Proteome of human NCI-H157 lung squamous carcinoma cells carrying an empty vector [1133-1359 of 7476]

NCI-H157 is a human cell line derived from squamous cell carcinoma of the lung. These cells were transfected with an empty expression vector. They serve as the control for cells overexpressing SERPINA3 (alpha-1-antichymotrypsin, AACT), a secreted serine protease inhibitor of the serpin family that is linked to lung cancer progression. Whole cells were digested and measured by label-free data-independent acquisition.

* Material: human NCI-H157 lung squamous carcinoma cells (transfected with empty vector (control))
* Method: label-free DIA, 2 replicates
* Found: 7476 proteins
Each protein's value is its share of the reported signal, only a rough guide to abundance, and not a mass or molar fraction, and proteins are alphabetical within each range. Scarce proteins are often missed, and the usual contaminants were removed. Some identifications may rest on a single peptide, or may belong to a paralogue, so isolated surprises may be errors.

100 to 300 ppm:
* ABCD3 ATP-binding cassette sub-family D member 3
* ABCF2 ATP-binding cassette sub-family F member 2
* ACTR1A Alpha-centractin
* ADH5 Alcohol dehydrogenase class-3
* ADPRS ADP-ribosylhydrolase ARH3
* ADRM1 Proteasomal ubiquitin receptor ADRM1
* AIFM2 Ferroptosis suppressor protein 1
* AIP AH receptor-interacting protein
* ALDOC Fructose-bisphosphate aldolase C
* ALG1 Chitobiosyldiphosphodolichol beta-mannosyltransferase
* ALYREF THO complex subunit 4
* ANXA6 Annexin A6
* AP2S1 AP-2 complex subunit sigma
* APEH Acylamino-acid-releasing enzyme
* ARFGAP1 ADP-ribosylation factor GTPase-activating protein 1
* ARHGAP1 Rho GTPase-activating protein 1
* ASNS Asparagine synthetase [glutamine-hydrolyzing]
* ATF1 Cyclic AMP-dependent transcription factor ATF-1
* ATP5IF1 ATPase inhibitor, mitochondrial
* ATP6V1F V-type proton ATPase subunit F
* B4GALT1 Beta-1,4-galactosyltransferase 1
* BAG6 Large proline-rich protein BAG6
* BOP1 Ribosome biogenesis protein BOP1
* BPNT1 3'(2'),5'-bisphosphate nucleotidase 1
* BZW2 eIF5-mimic protein 1
* CAPN1 Calpain-1 catalytic subunit
* CAT Catalase
* CCAR1 Cell division cycle and apoptosis regulator protein 1
* CDC5L Cell division cycle 5-like protein
* CDC73 Parafibromin
* CDV3 Protein CDV3 homolog
* CHORDC1 Cysteine and histidine-rich domain-containing protein 1
* CIAPIN1 Anamorsin
* CKS2 Cyclin-dependent kinases regulatory subunit 2
* CLINT1 Clathrin interactor 1
* CLUH Clustered mitochondria protein homolog
* CNN2 Calponin-2
* COA3 Cytochrome c oxidase assembly factor 3 homolog, mitochondrial
* COA6 Cytochrome c oxidase assembly factor 6 homolog
* COLGALT1 Procollagen galactosyltransferase 1
* COPS3 COP9 signalosome complex subunit 3
* COPS4 COP9 signalosome complex subunit 4
* CORO1B Coronin-1B
* CTBP1 C-terminal-binding protein 1
* CUTA Protein CutA
* DDX23 Probable ATP-dependent RNA helicase DDX23
* DDX27 Probable ATP-dependent RNA helicase DDX27
* DDX42 ATP-dependent RNA helicase DDX42
* DECR1 2,4-dienoyl-CoA reductase [(3E)-enoyl-CoA-producing], mitochondrial
* DHCR7 7-dehydrocholesterol reductase
* DIS3 Exosome complex exonuclease RRP44
* DKC1 H/ACA ribonucleoprotein complex subunit DKC1
* DNAJB4 DnaJ homolog subfamily B member 4
* DNAJC7 DnaJ homolog subfamily C member 7
* DNAJC9 DnaJ homolog subfamily C member 9
* DNM1L Dynamin-1-like protein
* DUSP12 Dual specificity protein phosphatase 12
* ECPAS Proteasome adapter and scaffold protein ECM29
* EEF1E1 Eukaryotic translation elongation factor 1 epsilon-1
* EPHA2 Ephrin type-A receptor 2
* ERGIC3 Endoplasmic reticulum-Golgi intermediate compartment protein 3
* ESD S-formylglutathione hydrolase
* EXOSC2 Exosome complex component RRP4
* FARSA Phenylalanine--tRNA ligase alpha subunit
* FIP1L1 Pre-mRNA 3'-end-processing factor FIP1
* GALE UDP-glucose 4-epimerase
* GALM Galactose mutarotase
* GCSH Glycine cleavage system H protein, mitochondrial
* GFM1 Elongation factor G, mitochondrial
* GNAI3 Guanine nucleotide-binding protein G(i) subunit alpha-3
* GOLPH3 Golgi phosphoprotein 3
* GPD2 Glycerol-3-phosphate dehydrogenase, mitochondrial
* GPX4 Phospholipid hydroperoxide glutathione peroxidase GPX4
* GPX8 Probable glutathione peroxidase 8
* GRPEL1 GrpE protein homolog 1, mitochondrial
* GSR Glutathione reductase, mitochondrial
* GSTK1 Glutathione S-transferase kappa 1
* H1-10 Histone H1.10
* HADH Hydroxyacyl-coenzyme A dehydrogenase, mitochondrial
* HAT1 Histone acetyltransferase type B catalytic subunit
* HERC4 Probable E3 ubiquitin-protein ligase HERC4
* HEXIM1 Protein HEXIM1
* HKDC1 Hexokinase HKDC1
* HMGN1 Non-histone chromosomal protein HMG-14
* HNRNPUL2 Heterogeneous nuclear ribonucleoprotein U-like protein 2
* ICAM1 Intercellular adhesion molecule 1
* IFIT1 Antiviral innate immune response effector IFIT1
* IGF2BP1 Insulin-like growth factor 2 mRNA-binding protein 1
* ILVBL 2-hydroxyacyl-CoA lyase 2
* ITGA1 Integrin alpha-1
* KDM5C Lysine-specific demethylase 5C
* KPNA4 Importin subunit alpha-3
* LAMTOR1 Ragulator complex protein LAMTOR1
* LAP3 Cytosol aminopeptidase
* LARP1 La-related protein 1
* LARP4 La-related protein 4
* LSM7 U6 snRNA-associated Sm-like protein LSm7
* MAD2L1 Mitotic spindle assembly checkpoint protein MAD2A
* MARS1 Methionine--tRNA ligase, cytoplasmic
* MESD LRP chaperone MESD
* MOGS Mannosyl-oligosaccharide glucosidase
* MRPL45 Large ribosomal subunit protein mL45
* MRPS28 Small ribosomal subunit protein bS1m
* MTDH Protein LYRIC
* MTREX Exosome RNA helicase MTR4
* MYBBP1A Myb-binding protein 1A
* MYDGF Myeloid-derived growth factor
* MYL1 Myosin light chain 1/3, skeletal muscle isoform
* MYO15B Unconventional myosin-XVB
* NAA10 N-alpha-acetyltransferase 10
* NACC1 Nucleus accumbens-associated protein 1
* NANS N-acetylneuraminate-9-phosphate synthase
* NDFIP1 NEDD4 family-interacting protein 1
* NDUFA2 NADH dehydrogenase [ubiquinone] 1 alpha subcomplex subunit 2
* NDUFA9 NADH dehydrogenase [ubiquinone] 1 alpha subcomplex subunit 9, mitochondrial
* NDUFB10 NADH dehydrogenase [ubiquinone] 1 beta subcomplex subunit 10
* NHP2 H/ACA ribonucleoprotein complex subunit 2
* NMT1 Glycylpeptide N-tetradecanoyltransferase 1
* NOB1 RNA-binding protein NOB1
* NSDHL Sterol-4-alpha-carboxylate 3-dehydrogenase, decarboxylating
* NUMA1 Nuclear mitotic apparatus protein 1
* NUP160 Nuclear pore complex protein Nup160
* NUP85 Nuclear pore complex protein Nup85
* OAS3 2'-5'-oligoadenylate synthase 3
* OXSR1 Serine/threonine-protein kinase OSR1
* PAF1 RNA polymerase II-associated factor 1 homolog
* PAK2 Serine/threonine-protein kinase PAK 2
* PALLD Palladin
* PCNP PEST proteolytic signal-containing nuclear protein
* PCYOX1 Prenylcysteine oxidase 1
* PDLIM5 PDZ and LIM domain protein 5
* PFAS Phosphoribosylformylglycinamidine synthase
* PFDN6 Prefoldin subunit 6
* PHF5A PHD finger-like domain-containing protein 5A
* PHGDH D-3-phosphoglycerate dehydrogenase
* PHLDA2 Pleckstrin homology-like domain family A member 2
* PKN2 Serine/threonine-protein kinase N2
* PLA2G4A Cytosolic phospholipase A2
* PMVK Phosphomevalonate kinase
* PPID Peptidyl-prolyl cis-trans isomerase D
* PPP1CB Serine/threonine-protein phosphatase PP1-beta catalytic subunit
* PRPF38B Pre-mRNA-splicing factor 38B
* PRPF40A Pre-mRNA-processing factor 40 homolog A
* PRPS1 Ribose-phosphate pyrophosphokinase 1
* PRRC2C Protein PRRC2C
* PSAT1 Phosphoserine aminotransferase
* PSMA6 Proteasome subunit alpha type-6
* PSMB1 Proteasome subunit beta type-1
* PSMB5 Proteasome subunit beta type-5
* PSMD1 26S proteasome non-ATPase regulatory subunit 1
* PSMD12 26S proteasome non-ATPase regulatory subunit 12
* PSMD9 26S proteasome non-ATPase regulatory subunit 9
* PSMF1 Proteasome inhibitor PI31 subunit
* PSMG1 Proteasome assembly chaperone 1
* PSPC1 Paraspeckle component 1
* PSPH Phosphoserine phosphatase
* PTGR1 Prostaglandin reductase 1
* PTPN1 Tyrosine-protein phosphatase non-receptor type 1
* PYCR2 Pyrroline-5-carboxylate reductase 2
* RAVER1 Ribonucleoprotein PTB-binding 1
* RBM12 RNA-binding protein 12
* RBX1 E3 ubiquitin-protein ligase RBX1
* RFC2 Replication factor C subunit 2
* RFC5 Replication factor C subunit 5
* RHOF Rho-related GTP-binding protein RhoF
* RNF213 E3 ubiquitin-protein ligase RNF213
* RNPS1 RNA-binding protein with serine-rich domain 1
* RRN3 RNA polymerase I-specific transcription initiation factor RRN3
* RRP12 RRP12-like protein
* RSL24D1 Probable ribosome biogenesis protein RLP24
* SAR1B Small COPII coat GTPase SAR1B
* SCARB2 Lysosome membrane protein 2
* SEC16A Protein transport protein Sec16A
* SEC63 Translocation protein SEC63 homolog
* SEPTIN2 Septin-2
* SEPTIN7 Septin-7
* SERPINB1 Leukocyte elastase inhibitor
* SF3A1 Splicing factor 3A subunit 1
* SF3A3 Splicing factor 3A subunit 3
* SFXN3 Sideroflexin-3
* SIN3A Paired amphipathic helix protein Sin3a
* SLC25A11 Mitochondrial 2-oxoglutarate/malate carrier protein
* SLC25A6 ADP/ATP translocase 3
* SLC35B2 Adenosine 3'-phospho 5'-phosphosulfate transporter 1
* SLC38A2 Sodium-coupled neutral amino acid symporter 2
* SLC4A2 Anion exchange protein 2
* SMC1A Structural maintenance of chromosomes protein 1A
* SMC4 Structural maintenance of chromosomes protein 4
* SNRPC U1 small nuclear ribonucleoprotein C
* SNRPD1 Small nuclear ribonucleoprotein Sm D1
* SPCS1 Signal peptidase complex subunit 1
* SPCS2 Signal peptidase complex subunit 2
* SPCS3 Signal peptidase complex subunit 3
* SSR3 Translocon-associated protein subunit gamma
* STAT1 Signal transducer and activator of transcription 1-alpha/beta
* STAT3 Signal transducer and activator of transcription 3
* STT3B Dolichyl-diphosphooligosaccharide--protein glycosyltransferase subunit STT3B
* SUCLG2 Succinate--CoA ligase [GDP-forming] subunit beta, mitochondrial
* SUPT5H Transcription elongation factor SPT5
* SUPT6H Transcription elongation factor SPT6
* SYAP1 Synapse-associated protein 1
* TCERG1 Transcription elongation regulator 1
* THYN1 Thymocyte nuclear protein 1
* TM4SF1 Transmembrane 4 L6 family member 1
* TMEM167A Protein kish-A
* TOR1AIP1 Torsin-1A-interacting protein 1
* TOR4A Torsin-4A
* TRIP13 Pachytene checkpoint protein 2 homolog
* TSR1 Pre-rRNA-processing protein TSR1 homolog
* TTLL12 Tubulin--tyrosine ligase-like protein 12
* TUBG1 Tubulin gamma-1 chain
* TWF1 Twinfilin-1
* UBE2Q1 Ubiquitin-conjugating enzyme E2 Q1
* UBXN1 UBX domain-containing protein 1
* UCHL3 Ubiquitin carboxyl-terminal hydrolase isozyme L3
* UCHL5 Ubiquitin carboxyl-terminal hydrolase isozyme L5
* UQCRQ Cytochrome b-c1 complex subunit 8
* URM1 Ubiquitin-related modifier 1
* USO1 General vesicular transport factor p115
* USP10 Ubiquitin carboxyl-terminal hydrolase 10
* VAMP8 Vesicle-associated membrane protein 8
* VMA21 Vacuolar ATPase assembly integral membrane protein VMA21
* WBP11 WW domain-binding protein 11
* WDR12 Ribosome biogenesis protein WDR12
* XPOT Exportin-T
* YTHDF1 YTH domain-containing family protein 1
* ZNF622 Cytoplasmic 60S subunit biogenesis factor ZNF622